**Glycine C-acetyltransferase (Gcat), Rattus norvegicus [A0A0G2K2Q2]**

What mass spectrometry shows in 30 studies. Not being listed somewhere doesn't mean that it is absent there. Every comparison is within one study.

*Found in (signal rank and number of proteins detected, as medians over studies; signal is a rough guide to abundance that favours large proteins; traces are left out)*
- liver  #920 of 3600 (8 studies, middle half 680 to 1200)
- primary hepatocytes  #1000 of 2200 (1 study)
- kidney tubules  #1800 of 5900 (1 study)
- kidney  #2300 of 6200 (4 studies, 1400 to 2600)
- spinal cord  #2400 of 6700 (2 studies, 830 to 4000)
- left ventricle  #2200 of 5400 (1 study)
- right ventricle  #2200 of 5300 (1 study)
- glomerulus  #2600 of 6200 (1 study)
- submandibular gland  #2300 of 4700 (1 study)
- frontal cortex  #2400 of 4800 (1 study)
- INS-1E cells  #3600 of 10000 (1 study)
- heart left ventricle  #2200 of 3600 (2 studies, 1900 to 2400)
- left atrium  #3100 of 5600 (1 study)
- INS-1 cells  #3000 of 5000 (1 study)
- heart  #2900 of 4600 (5 studies, 1200 to 3300)
- cultured neuronal cells  #3400 of 6300 (1 study)
- right atrium  #3300 of 5700 (1 study)
- brain  #3900 of 6100 (2 studies, 2700 to 5000)
- bone marrow mesenchymal stromal cells  #4400 of 7300 (1 study)
- neurointermediate lobe of pituitary  #4900 of 7300 (2 studies, 4400 to 5400)

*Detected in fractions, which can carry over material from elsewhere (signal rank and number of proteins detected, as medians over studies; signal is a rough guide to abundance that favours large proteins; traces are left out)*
- INS-1E cells, membranes  #1600 of 9300 (1 study)

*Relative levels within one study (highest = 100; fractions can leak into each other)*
- left ventricle 100, right ventricle 93, right atrium 33, left atrium 30
- kidney 100, testis 19
- fractions of INS-1E cells: membranes 100, whole 33, nucleus 12

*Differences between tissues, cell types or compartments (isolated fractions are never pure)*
- Rattus norvegicus INS-1E cells | membrane fraction vs total lysate | 2.5x higher (n=3)
- Rattus norvegicus INS-1E cells | nucleus vs total lysate | 2.8x lower (n=3)
- Rattus norvegicus | kidney vs liver | 1.6x lower (n=3)
- heart tissue of rats | left atrium vs left ventricle | 2.3x lower (n=3)
- Rattus norvegicus | lung vs kidney | quantified only in kidney (n=4)
- heart tissue of rats | right atrium vs right ventricle | 2.7x lower (n=3)
- Rattus norvegicus | testis vs kidney | 5x lower (n=4)
- Rattus norvegicus | testis vs liver | quantified only in liver (n=3)